# S-phase kinase-associated protein 1 (SKP1) in Homo sapiens (entries 1 to 257 of 1028)

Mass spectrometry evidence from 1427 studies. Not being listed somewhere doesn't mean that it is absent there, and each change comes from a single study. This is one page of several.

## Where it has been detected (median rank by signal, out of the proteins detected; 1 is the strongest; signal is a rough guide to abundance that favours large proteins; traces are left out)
• mammary xenograft tumor (Homo sapiens with Mus musculus) | #59 of 8100 (1 study)
• germinal vesicle oocytes | #110 of 6000 (1 study)
• 2-cell embryo | #130 of 6100 (1 study)
• articular chondrocytes | #180 of 7200 (1 study)
• cartilage chondrocytes | #130 of 3100 (1 study)
• blastocyst | #210 of 5800 (1 study)
• double-positive cells | #220 of 5800 (1 study)
• neurons | #240 of 5800 (1 study)
• QBI-293 cells | #280 of 7000 (1 study)
• dorsolateral prefrontal cortex | #180 of 2800 (1 study)
• telencephalic organoids | #270 of 5900 (1 study)
• Merkel cell carcinoma xenograft tumor (Homo sapiens with Mus musculus) | #370 of 11000 (1 study)
• iPSC-derived cardiomyocyte differentiation culture | #250 of 4400 (1 study)
• mobilized peripheral blood CD34+ cells | #370 of 8300 (1 study)
• hTERT RPE-1 cells | #340 of 7100 (3 studies, 300 to 970)
• leukemic stem/progenitor cells | #370 of 7800 (1 study)
• Huh7 cells (Homo sapiens with Poliovirus) | #180 of 1800 (1 study)
• iPSC-derived midbrain dopaminergic neurons | #370 of 6800 (2 studies, 170 to 570)
• medulla oblongata | #240 of 2900 (1 study)
• HCT-15 cells | #350 of 5900 (2 studies, 45 to 650)
• intestinal organoid monolayers (Homo sapiens with microbial community) | #370 of 6300 (1 study)
• colon cancer cells | #370 of 6100 (1 study)
• lymphoma cell lines | #460 of 9100 (1 study)
• intestinal epithelial cell monolayers | #370 of 5500 (1 study)
• BeWo b30 cells | #320 of 4000 (1 study)
• H1299 cells | #440 of 7300 (3 studies, 340 to 810)
• OVSAHO cells | #370 of 5000 (1 study)
• reticulocytes | #180 of 1200 (1 study)
• OV81.2 cells | #460 of 7200 (1 study)
• brainstem | #340 of 4000 (1 study)
• iPSC-derived midbrain progenitor cells | #440 of 6700 (1 study)
• hESC-derived organoids | #460 of 7200 (1 study)
• pancreatic cancer cell lines | #320 of 3500 (1 study)
• C3A cells | #330 of 3400 (1 study)
• pluripotent stem cells | #420 of 5600 (1 study)
• Panc-1 cells | #420 of 5600 (8 studies, middle half 350 to 630)
• HGEK-16 gingival keratinocytes (Homo sapiens with Aggregatibacter actinomycetemcomitans) | #330 of 3300 (1 study)
• middle temporal gyrus | #330 of 3200 (1 study)
• esophageal epithelium | #290 of 2500 (1 study)
• substantia nigra | #330 of 3200 (4 studies, 120 to 590)
• JJN-3 cells | #540 of 8400 (1 study)
• premotor cortex | #370 of 3700 (1 study)
• occipital cortex | #370 of 3800 (1 study)
• Huh7 cells (Homo sapiens with Zika virus) | #260 of 1800 (1 study)
• temporal lobe | #380 of 3800 (1 study)
• sensorimotor cortex | #360 of 3200 (1 study)
• HCC1937 cells | #410 of 4100 (1 study)
• OCI-AML2 cells | #470 of 5200 (2 studies, 440 to 500)
• parietal cortex | #400 of 3700 (1 study)
• HGEK-16 gingival keratinocytes | #370 of 3100 (1 study)
• iPSC-derived astrocytes (Homo sapiens with JC polyomavirus) | #580 of 7600 (1 study)
• T2 cells | #460 of 4700 (1 study)
• AGS cells | #490 of 5300 (3 studies, 480 to 610)
• EBC-1 cells | #480 of 5000 (2 studies, 450 to 510)
• Huh7 cells | #570 of 6900 (13 studies, middle half 470 to 970)
• HGEK-16 gingival keratinocytes (Homo sapiens with Aggregatibacter aphrophilus) | #390 of 3300 (1 study)
• bone marrow reticulocytes | #290 of 1700 (1 study)
• 451Lu cells | #430 of 4000 (1 study)
• lung endothelial cells | #640 of 8500 (1 study)
• EOL-1 cells | #530 of 5900 (1 study)
• iPSC-derived retinal pigment epithelium | #600 of 7600 (1 study)
• A2780 cells | #550 of 6100 (4 studies, 320 to 1100)
• iPSC-derived neural cells | #640 of 8300 (1 study)
• 1321N1 cells | #730 of 11000 (1 study)
• brain endothelial cells | #660 of 8500 (1 study)
• SKM-1 cells | #560 of 6000 (1 study)
• aortic valve | #450 of 3800 (1 study)
• endometrium | #460 of 4000 (1 study)
• pancreatic duct-like organoids | #530 of 5200 (2 studies, 470 to 590)
• CaOV3 cells | #520 of 5000 (1 study)
• HGEK-16 gingival keratinocytes (Homo sapiens with Aggregatibacter aphrophilus with Aggregatibacter actinomycetemcomitans) | #430 of 3300 (1 study)
• differentiated neurons | #420 of 3200 (1 study)
• type 2 skeletal muscle fibers | #320 of 1900 (1 study)
• HMy2.C1R cells | #660 of 7700 (1 study)
• neural stem cells | #680 of 8400 (2 studies, 400 to 970)
• kidney endothelial cells | #690 of 8500 (1 study)
• SD-1 cells | #570 of 5700 (1 study)
• H441 cells | #650 of 7600 (3 studies, 440 to 980)
• OCI-AML5 cells | #580 of 5900 (1 study)
• olfactory bulb | #420 of 3000 (2 studies, 400 to 440)
• Huh7 cells (Homo sapiens with Dengue virus) | #320 of 1800 (1 study)
• UT-7 cells | #580 of 5900 (1 study)
• iPSC-derived neuronal cells | #670 of 7600 (1 study)
• HCT116 cells | #550 of 5100 (34 studies, middle half 470 to 680)
• KG-1a cells | #590 of 6000 (1 study)
• cardiac endothelial cells | #700 of 8400 (1 study)
• amygdala | #320 of 1700 (1 study)
• EA.hy926 cells | #690 of 7900 (2 studies, 620 to 750)
• skin-derived mast cells | #500 of 4100 (1 study)
• RS4;11 cells | #600 of 5800 (1 study)
• tumor interstitial fluid | #370 of 2200 (1 study)
• dentate gyrus | #550 of 4900 (1 study)
• liver endothelial cells | #730 of 8400 (1 study)
• A549-hACE2 cells | #650 of 6700 (1 study)
• HEL cells | #590 of 5500 (1 study)
• SK-N-BE(2)-C cells | #550 of 4700 (1 study)
• ERα-CALUX cells | #550 of 4700 (1 study)
• cerebral organoids | #590 of 5400 (9 studies, middle half 570 to 740)
• pheochromocytoma cells | #480 of 3600 (1 study)
• KURAMOCHI cells | #570 of 5100 (1 study)
• HAP1 cells | #670 of 7000 (11 studies, middle half 540 to 880)
• cultured breast cell line | #670 of 6900 (1 study)
• SiHa cells (Homo sapiens with Human papillomavirus type 16) | #500 of 3900 (1 study)
• Jurkat cells | #600 of 5600 (19 studies, middle half 390 to 970)
• JHOC-5 cells | #680 of 6900 (2 studies, 580 to 780)
• cholangiocytes | #710 of 7500 (1 study)
• A549-hACE2 cells (Homo sapiens with Severe acute respiratory syndrome coronavirus 2) | #680 of 6700 (1 study)
• intrahepatic cholangiocarcinoma cell lines | #420 of 2700 (1 study)
• temporal cortex | #570 of 4800 (2 studies, 500 to 650)
• T47D cells | #540 of 4300 (8 studies, middle half 460 to 650)
• exocrine pancreas | #630 of 5800 (2 studies, 500 to 770)
• SK-MEL-239 cells | #570 of 4700 (1 study)
• KG-1 cells | #650 of 6000 (1 study)
• SET-2 cells | #640 of 5900 (1 study)
• HSC-6 cells | #480 of 3200 (1 study)
• LP-1 cells | #760 of 8100 (1 study)
• RPMI-8226 cells | #590 of 4900 (3 studies, 460 to 740)
• SK-MEL-2 cells | #680 of 6600 (1 study)
• DAOY cells | #650 of 5900 (2 studies, 510 to 790)
• white matter | #380 of 2000 (6 studies, 320 to 570)
• HEK293 cells | #640 of 5700 (50 studies, middle half 510 to 1100)
• LPS141 cells | #690 of 6600 (1 study)
• cultured cancer cells | #770 of 8300 (1 study)
• LUHMES cells | #580 of 4700 (2 studies, 420 to 740)
• frontal cortex | #500 of 3500 (6 studies, 270 to 960)
• OPM-2 cells | #770 of 8100 (1 study)
• U1 cells (Homo sapiens with Human immunodeficiency virus 1) | #680 of 6400 (1 study)
• stem cell-derived cerebral organoids | #640 of 5600 (1 study)
• iPSC-derived myoblasts | #650 of 5700 (1 study)
• 143B cells | #580 of 4500 (1 study)
• hippocampus | #560 of 4100 (4 studies, 260 to 1300)
• SEM cells | #780 of 8100 (1 study)
• glioblastoma primary cells | #490 of 3200 (1 study)
• endothelial colony forming cells | #790 of 8300 (1 study)
• blood | #270 of 950 (3 studies, 160 to 470)
• PLB-985 cells | #670 of 5900 (1 study)
• ME-1 cells | #660 of 5800 (1 study)
• MM6 cells | #670 of 5900 (1 study)
• HBEC3-KT cells | #600 of 4600 (1 study)
• OV231 cells | #750 of 7200 (1 study)
• N/TERT keratinocytes | #610 of 4700 (1 study)
• liver metastasis | #740 of 7000 (1 study)
• embryonic stem cells | #800 of 8100 (4 studies, 430 to 2200)
• blood outgrowth endothelial cells | #810 of 8300 (1 study)
• pancreatic stellate cells | #470 of 2800 (2 studies, 440 to 500)
• MOLT-4 cells | #670 of 5600 (2 studies, 390 to 950)
• pericytes (Homo sapiens with Human immunodeficiency virus 1 with Severe acute respiratory syndrome coronavirus 2) | #720 of 6500 (1 study)
• cultured adipocytes | #700 of 6000 (1 study)
• SIG-M5 cells | #690 of 5800 (1 study)
• ML-2 cells | #690 of 5800 (1 study)
• H1944 cells | #470 of 2700 (1 study)
• MM.1S cells | #680 of 5600 (8 studies, middle half 540 to 810)
• cardiac organoids | #660 of 5200 (2 studies, 460 to 850)
• red blood cells | #210 of 520 (8 studies, middle half 130 to 260)
• teratoma | #530 of 3400 (1 study)
• enteroids | #730 of 6300 (1 study)
• neural progenitor cells | #580 of 4000 (6 studies, 220 to 1200)
• OMM2.5 cells | #530 of 3400 (1 study)
• HUVEC-CS cells | #710 of 5900 (1 study)
• ovary | #550 of 3600 (2 studies, 390 to 710)
• PL-21 cells | #700 of 5700 (1 study)
• U937 cells | #680 of 5400 (6 studies, 490 to 700)
• HFFF-TERT fibroblasts | #770 of 6900 (2 studies, 680 to 860)
• NLF cells | #560 of 3600 (1 study)
• Mono-Mac-6 cells | #720 of 6000 (1 study)
• GAMG cells | #780 of 7000 (2 studies, 760 to 800)
• SK-N-SH cells (Homo sapiens with Severe acute respiratory syndrome coronavirus 2) | #640 of 4600 (1 study)
• synovial fibroblasts | #600 of 4100 (2 studies, 200 to 1000)
• HEK293A cells | #620 of 4400 (1 study)
• microglia | #800 of 7200 (1 study)
• epidermis of skin equivalent | #570 of 3700 (1 study)
• bronchial epithelial cells (Homo sapiens with Severe acute respiratory syndrome-related coronavirus) | #700 of 5400 (1 study)
• MDA-MB-436 cells | #380 of 1600 (1 study)
• induced neurons | #730 of 5900 (5 studies, 280 to 1200)
• SUP-T1 cells | #490 of 2700 (2 studies, 440 to 550)
• BEAS-2B cells | #480 of 2500 (3 studies, 350 to 630)
• OCI-Ly1 cells | #850 of 7900 (1 study)
• BJ-5ta cells | #770 of 6400 (1 study)
• HEL92.1.7 cells | #730 of 5800 (1 study)
• HEK293 Flp-In cells | #880 of 8400 (1 study)
• SK-MEL-147 cells | #860 of 8000 (1 study)
• NALM-6 cells | #870 of 8100 (1 study)
• choroid plexus organoids | #760 of 6300 (1 study)
• pancreatic islets | #700 of 5200 (2 studies, 690 to 710)
• JeKo-1 cells | #720 of 5500 (1 study)
• HepAD38 cells | #640 of 4400 (1 study)
• OVCAR-3 cells | #830 of 7300 (3 studies, 730 to 980)
• thrombus | #470 of 2300 (1 study)
• patient-derived glioblastoma cells | #620 of 4100 (1 study)
• ReN-derived astrocytes | #470 of 2300 (1 study)
• MIA PaCa-2 cells | #690 of 5000 (12 studies, middle half 510 to 790)
• aortic smooth muscle cells | #710 of 5300 (1 study)
• AC16 cells | #790 of 6500 (2 studies, 610 to 970)
• KM12 cells | #800 of 6700 (1 study)
• NCI-H929 cells | #910 of 8500 (1 study)
• HFFF-TERT fibroblasts (Homo sapiens with Vaccinia virus) | #820 of 6900 (2 studies, 700 to 940)
• NCI-H1568 cells | #840 of 7200 (1 study)
• lung microvascular endothelial cells | #670 of 4600 (1 study)
• vertebra | #750 of 5700 (1 study)
• DU145 cells | #780 of 6200 (2 studies, 550 to 1000)
• Flp-In T-REx 293 cells | #910 of 8300 (1 study)
• SW1990 cells | #840 of 7000 (1 study)
• K562 cells | #770 of 5900 (23 studies, middle half 610 to 1100)
• CD8+ CAR-T cells | #800 of 6400 (1 study)
• PANC-1 and stellate cell co-culture | #470 of 2200 (1 study)
• MDA-MB-231-LM2 cells | #750 of 5600 (1 study)
• SCC-25 cells | #570 of 3300 (1 study)
• SKOV3-IP1 cells | #800 of 6300 (1 study)
• U251 cells | #740 of 5400 (3 studies, 580 to 1000)
• head and neck squamous cell carcinoma tumor | #960 of 9200 (1 study)
• SK-BR-3 cells | #750 of 5600 (3 studies, 270 to 1300)
• luminal progenitor cells | #770 of 5800 (1 study)
• AMO-1 cells | #640 of 3900 (2 studies, 560 to 720)
• low-grade serous ovarian carcinoma cell lines | #750 of 5500 (1 study)
• epithelial cells | #540 of 2900 (1 study)
• type 1 skeletal muscle fibers | #440 of 1900 (1 study)
• NT2 cells | #800 of 6100 (2 studies, 460 to 1100)
• cerebellum | #620 of 3700 (5 studies, 470 to 940)
• CD4+ CAR-T cells | #730 of 5100 (1 study)
• NT2-D1 cells | #710 of 4800 (1 study)
• SUM159PT cells | #760 of 5600 (6 studies, 540 to 1400)
• MRC-5 cells | #700 of 4700 (2 studies, 470 to 940)
• Ewing sarcoma xenograft tumors (Homo sapiens with Mus musculus) | #770 of 5600 (1 study)
• KMS-34 cells | #700 of 4700 (1 study)
• frontal lobe | #560 of 3000 (1 study)
• bronchial epithelial cells (Homo sapiens with Severe acute respiratory syndrome coronavirus 2) | #760 of 5400 (1 study)
• induced pluripotent stem cells | #880 of 7200 (19 studies, middle half 630 to 1200)
• A549-ACE2 cells (Homo sapiens with Severe acute respiratory syndrome coronavirus 2) | #780 of 5700 (3 studies, 540 to 1900)
• THP-1 cells (Homo sapiens with Semliki Forest virus) | #730 of 4900 (1 study)
• lymph node | #470 of 2000 (1 study)
• SH-SY5Y cells | #870 of 7100 (16 studies, middle half 690 to 1100)
• prefrontal cortex | #420 of 1600 (3 studies, 350 to 540)
• Huh-7 Lunet cells | #540 of 2700 (1 study)
• Huh7 xenograft tumor (Homo sapiens with Mus musculus) | #690 of 4400 (1 study)
• WM239A cells | #880 of 7200 (1 study)
• Flp-In 293 cells | #920 of 7700 (1 study)
• pluripotent stem cell-derived neurons | #670 of 4100 (1 study)
• A549 cells | #830 of 6300 (28 studies, middle half 580 to 1100)
• OCI-AML3 cells | #690 of 4300 (3 studies, 550 to 700)
• HepG2 cells | #800 of 5700 (20 studies, middle half 530 to 970)
• TEX cells | #870 of 6800 (1 study)
• H1975 cells | #580 of 3000 (1 study)
• A549-ACE2 cells | #800 of 5700 (3 studies, 540 to 1900)
• NCI-H838 cells | #600 of 3100 (1 study)
• T-ALL cells | #730 of 4800 (2 studies, 690 to 780)
• cerebellar cortex | #410 of 1500 (1 study)
• ARPE-19 cells | #860 of 6600 (2 studies, 850 to 880)
• glioma stem cells | #980 of 8500 (2 studies, 480 to 1500)
• LS174T cells | #740 of 4700 (2 studies, 670 to 800)
• epiretinal membrane | #360 of 1200 (1 study)
• GP2d cells | #840 of 6200 (1 study)
• lentoid bodies | #1000 of 8700 (1 study)
• circulating osteoprogenitor cells | #570 of 2900 (1 study)
• NB4 cells | #750 of 4900 (2 studies, 600 to 900)
• ChiPS4 cells | #670 of 3900 (1 study)
• neuroepithelial stem cells | #620 of 3200 (1 study)
• cervical squamous cell carcinoma cells | #860 of 6300 (1 study)